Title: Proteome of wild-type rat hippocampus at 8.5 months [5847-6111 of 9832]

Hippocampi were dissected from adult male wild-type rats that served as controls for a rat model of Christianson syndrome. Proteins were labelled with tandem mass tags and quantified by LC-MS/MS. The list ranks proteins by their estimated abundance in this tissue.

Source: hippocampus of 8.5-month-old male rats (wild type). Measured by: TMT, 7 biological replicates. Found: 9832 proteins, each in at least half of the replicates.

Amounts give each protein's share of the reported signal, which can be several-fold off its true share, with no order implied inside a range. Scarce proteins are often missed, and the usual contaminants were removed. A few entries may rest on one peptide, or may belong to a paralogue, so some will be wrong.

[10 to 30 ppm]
ATP-binding cassette sub-family A member 7 (Abca7); ATP-binding cassette sub-family C member 3 (Abcc3); Acyl-CoA-binding domain-containing protein 4 (Acbd4); Acyl-coenzyme A thioesterase 8 (Acot8); Actinin alpha 4 (Actn4); Activin receptor type-1B (Acvr1b); AT hook containing transcription factor 1 (Ahctf1); Adenylate kinase 7 (Ak7); Alkbh4; Alkaline phosphatase, tissue-nonspecific isozyme (Alpl); Ankyrin repeat domain 27 (Ankrd27); Ankyrin repeat domain containing 50 (Ankrd50); Apolipoprotein B-100 (Apob); Arginase-1 (Arg1); Rho GTPase-activating protein 17 (Arhgap17); Rho guanine nucleotide exchange factor 37 (Arhgef37); ADP-ribosylation factor-like protein 6-interacting protein 4 (Arl6ip4); Aryl hydrocarbon receptor nuclear translocator 2 (Arnt2); Ankyrin repeat and SOCS box-containing 13 (Asb13); Activating signal cointegrator 1 complex subunit 2 (Ascc2); Aspartyl/asparaginyl beta-hydroxylase (Asph); Cysteine protease (Atg4c); Atm; Atxn7l3b.
5-azacytidine-induced protein 2 (Azi2); Bet1 golgi vesicular membrane trafficking protein-like (Bet1l); Class E basic helix-loop-helix protein 22 (Bhlhe22); Bridging integrator 3 (Bin3); BRCA1-associated protein (Brap); Bromodomain containing 1 (Brd1); Bromodomain containing 3 (Brd3); BTB (POZ) domain containing 1 (Btbd1); BTB/POZ domain-containing protein 9 (Btbd9); Tyrosine-protein kinase (Btk); Similar to chromosome 2 open reading frame 76 (C13h2orf76); Adiponectin a (C1qb); Voltage-dependent calcium channel gamma-4 subunit (Cacng4); Calcium/calmodulin-dependent protein kinase II inhibitor 1 (Camk2n1); Coiled-coil domain-containing protein 134 (Ccdc134); Ccnt1; Centriolar coiled-coil protein 110 (Ccp110); Cyclin-dependent kinase 2-associated protein (Cdk2ap1); CDKN2A-interacting protein (Cdkn2aip); Centrosomal protein of 104 kDa (Cep104); Choline/ethanolaminephosphotransferase 1 (Cept1); Cilia and flagella associated protein 58 (Cfap58); Chromodomain-helicase-DNA-binding protein 8 (Chd8); Choline kinase alpha (Chka).
CBY1 interacting BAR domain containing 1 (Cibar1); Protein capicua homolog (Cic); Claudin 34A (Cldn34a); Metal transporter CNNM4 (Cnnm4); Coa4; Coa5; Collagen type VI alpha 2 chain (Col6a2); CREB-regulated transcription coactivator 2 (Crtc2); Di-N-acetylchitobiase (Ctbs); RNA polymerase II subunit A C-terminal domain phosphatase (Ctdp1); Alpha-catulin (Ctnnal1); CTTNBP2 N-terminal like (Cttnbp2nl); CXXC-type zinc finger protein 1 (Cxxc1); Cytochrome P450 2J3 (Cyp2j3); Dbh; DCN1-like protein (Dcun1d2); Sphingolipid delta(4)-desaturase DES1 (Degs1); Derl1; Dynein, axonemal, assembly factor 5 (Dnaaf5); DNA (cytosine-5)-methyltransferase (Dnmt1); Docking protein 6 (Dok6); Protein Dr1 (Dr1); Cell adhesion molecule DSCAML1 (Dscaml1); Dusp19.
Dynein light chain Tctex-type 3 (Dynlt3); Eukaryotic elongation factor 2 kinase (Eef2k); Probable RNA-binding protein EIF1AD (Eif1ad); Elongation of very long chain fatty acids protein 4 (Elovl4); Elongator complex protein 6 (Elp6); EGF domain-specific O-linked N-acetylglucosamine transferase (Eogt); Endoplasmic reticulum-Golgi intermediate compartment protein (Ergic2); separase (Espl1); Exoc3l4; Exosome component 5 (Exosc5); Prothrombin (F2); FAS-associated death domain protein (Fadd); Fam118a protein (Fam118a); Family with sequence similarity 163, member B (Fam163b); Far1; FAT atypical cadherin 3 (Fat3); F-box protein 38 (Fbxo38); F-box and WD repeat domain containing 11 (Fbxw11); F-box/WD repeat-containing protein 5 (Fbxw5); High affinity immunoglobulin epsilon receptor subunit gamma (Fcer1g); Mucin-2 (Fcgbp); Fgd1; Fibroblast growth factor 13 (Fgf13); Peptidyl-prolyl cis-trans isomerase FKBP1B (Fkbp1b).
Folate receptor alpha (Folr1); FERM domain containing 4B (Frmd4b); Frzb; Glucosidase, alpha; neutral C (Ganc); Guanine nucleotide-binding protein-like 3 (Gnl3); Golgi phosphoprotein 3-like (Golph3l); Golgi reassembly stacking protein 1 (Gorasp1); Glycerol-3-phosphate acyltransferase 1, mitochondrial (Gpam); GPN-loop GTPase (Gpn1); GRAM domain containing 1A (Gramd1a); Metabotropic glutamate receptor 4 (Grm4); General transcription factor IIIC subunit 3 (Gtf3c3); Holocarboxylase synthetase (Hlcs); Importin-13 (Ipo13); Inositol-trisphosphate 3-kinase B (Itpkb); Kelch-like protein 7 (Klhl7); LAS1-like, ribosome biogenesis factor (Las1l); LIM domain kinase 2 (Limk2); Leiomodin-1 (Lmod1); LOC691918; Lon protease homolog 2, peroxisomal (Lonp2); Leucine-rich repeat transmembrane neuronal protein 3 (Lrrtm3); Mitogen-activated protein kinase 12 (Mapk12); MAPK-interacting and spindle-stabilizing protein-like (Mapk1ip1l).
Protein max (Max); Male-enhanced antigen 1 (Mea1); Meiosis specific with coiled-coil domain (Meioc); Met; Methionine aminopeptidase (Metap1d); Mettl5; Mff; [F-actin]-monooxygenase MICAL2 (Mical2); Calcium uptake protein 2, mitochondrial (Micu2); Membrane integral NOTCH2 associated receptor 2 (Minar2); Motile sperm domain containing 2 (Mospd2); Large ribosomal subunit protein mL54 (Mrpl54); Small ribosomal subunit protein mS33 (Mrps33); Ribosome-recycling factor, mitochondrial (Mrrf); Mitochondrial poly(A) polymerase (Mtpap); Matrix remodeling associated 7 (Mxra7); SOSS complex subunit B1 (Nabp2); Nat14; N-acetyltransferase 8F1 (Nat8f1); N-acetyltransferase 8 (GCN5-related) family member 4 (Nat8f4); Nuclear cap-binding protein subunit 3 (Ncbp3); Nck-associated protein 1 (Nckap1); NADPH-dependent diflavin oxidoreductase 1 (Ndor1); Ndufc1.
Negative elongation factor complex member B (Nelfb); Nuclear transcription factor Y subunit gamma (Nfyc); Ninjurin-2 (Ninj2); NLR family, CARD domain containing 5 (Nlrc5); 60S ribosomal export protein NMD3 (Nmd3); Pro-neuropeptide Y (Npy); Ntan1; Neurotrophin-3 (Ntf3); 8-oxo-dGDP phosphatase NUDT18 (Nudt18); Nup214; Nucleoporin Nup37 (Nup37); Out at first protein homolog (Oaf); Calcium release-activated calcium modulator 2 protein (Orai2); Papss2; Parp9 protein (Parp9); Protein RRP5 homolog (Pdcd11); Peptide deformylase (Pdf); Polycystin-1 (Pkd1); Pleckstrin homology domain-containing family O member 1 (Plekho1); Plin3; Phospholipid phosphatase-related protein type 1 (Plppr1); Xaa-Arg dipeptidase (Pm20d2); PML nuclear body scaffold (Pml); DNA-directed RNA polymerase II subunit RPB3 (Polr2c).
RNA polymerase II subunit D (Polr2d); DNA-directed RNA polymerase subunit (Polr2i); Protein phosphatase 1 regulatory subunit 14C (Ppp1r14c); Prospero homeobox 1 (Prox1); Pre-mRNA-processing factor 40 homolog B (Prpf40b); protein-tyrosine-phosphatase (Ptprs); Pituitary tumor-transforming gene 1 protein-interacting protein (Pttg1ip); Qtrt2; R3H domain and coiled-coil containing 1 (R3hcc1); RAB44, member RAS oncogene family (Rab44); Ankycorbin (Rai14); Rap guanine nucleotide exchange factor 3 (Rapgef3); Retinoblastoma-binding protein 5 (Rbbp5); Putative RNA-binding protein 15B (Rbm15b); Receptor expression-enhancing protein 6 (Reep6); Rnf11l1; Ring finger protein 121 (Rnf121); E3 ubiquitin-protein ligase RING2 (Rnf2); Pseudouridylate synthase RPUSD4, mitochondrial (Rpusd4); R-spondin-2 (Rspo2); Ring finger and SPRY domain containing 1 (Rspry1); Reticulon-4 receptor-like 1 (Rtn4rl1); Protein S100-A11 (S100a11); Protein strawberry notch homolog 1 (Sbno1).
Leukocyte elastase inhibitor A (Serpinb1a); Probable helicase senataxin (Setx); Sphingosine-1-phosphate phosphatase 1 (Sgpp1); SH3 and PX domains 2B (Sh3pxd2b); SHC-transforming protein 2 (Shc2); Proline rich membrane protein (Shisa4); SNF2 histone linker PHD RING helicase (Shprh); SLAIN motif family, member 2 (Slain2); Na(+)/citrate cotransporter (Slc13a5); Solute carrier family 22 member 4 (Slc22a4); long-chain-fatty-acid--CoA ligase (Slc27a3); Sodium-coupled neutral amino acid symporter 1 (Slc38a1); Sodium/hydrogen exchanger 9 (Slc9a9); Nonsense-mediated mRNA decay factor (Smg5); Telomerase-binding protein EST1A (Smg6); Stannin (Snn); Sorting nexin 29 (Snx29); Transcription factor SOX-10 (Sox10); Cytospin-A (Specc1l); SPG21 abhydrolase domain containing, maspardin (Spg21); Sprouty-related, EVH1 domain containing 3 (Spred3); Squalene monooxygenase (Sqle); Calcium-responsive transcription coactivator (Ss18l1); Single-stranded DNA-binding protein, mitochondrial (Ssbp1).
ST8 alpha-N-acetyl-neuraminide alpha-2,8-sialyltransferase 3 (St8sia3); Stard3; non-specific serine/threonine protein kinase (Stk38); Storkhead box 2 (Stox2); Synaptojanin-2 (Synj2); Chemokine-like protein TAFA-5 (Tafa5); TBC1 domain family, member 22B (Tbc1d22b); Testis expressed 10 (Tex10); Serotransferrin (Tf); THO complex subunit 1 (Thoc1); Thumpd3; Metalloproteinase inhibitor 2 (Timp2); Tousled-like kinase 2 (Tlk2); Tm7sf2; Transmembrane emp24 domain-containing protein 5 (Tmed5); Transmembrane protein 121B (Tmem121b); Protein kish (Tmem167a); Transmembrane protein 205 (Tmem205); Transmembrane protein 214 (Tmem214); Transmembrane protein 41B (Tmem41b); Transmembrane protein 68 (Tmem68); Trophoblast glycoprotein (Tpbg); Tubulin polyglutamylase complex subunit 1 (Tpgs1); Thiamine pyrophosphokinase (Tpk1).
Cdc42-interacting protein 4 (Trip10); Tetraspanin-13 (Tspan13); Ubiquitin-conjugating enzyme E2E 3 (Ube2e3); Ubiquitin-conjugating enzyme E2G 2 (Ube2g2); Ubiquitin protein ligase E3 component n-recognin 7 (Ubr7); Ugt1a7c; Ubiquitin-related modifier 1 (Urm1); Usf1; ubiquitinyl hydrolase 1 (Usp34); ubiquitinyl hydrolase 1 (Usp53); USP6 N-terminal-like protein (Usp6nl); Vomeronasal 2 receptor, 26 (Vom2r31); V-set immunoregulatory receptor (Vsir); Vitronectin (Vtn); WW domain containing adaptor with coiled-coil (Wac); Exportin-6 (Xpo6); Carbohydrate deacetylase (Ydjc); Zinc finger, B-box domain containing (Zbbx); Protein archease (Zbtb8os); Zc3hc1; Zinc finger protein 37 (Zfp37); Zinc finger protein-like 1 (Zfpl1); Zfr protein (Zfr); Lateral signaling target protein 2 homolog (Zfyve28).
Zinc fingers and homeoboxes protein 3 (Zhx3).